Mesocricetus auratus Hk1, Hexokinase-1 [A0A3Q0CRR0]

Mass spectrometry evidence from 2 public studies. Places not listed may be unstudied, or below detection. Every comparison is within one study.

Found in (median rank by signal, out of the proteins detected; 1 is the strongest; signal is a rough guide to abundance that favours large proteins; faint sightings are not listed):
BHK-21 cells | rank 53 of 7000 (1 study)
inferior colliculus | rank 45 of 5000 (1 study)

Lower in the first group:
hamster BHK-21 fibroblast cells | 4 °C cold exposure vs 37 °C | 1.4x (n=4)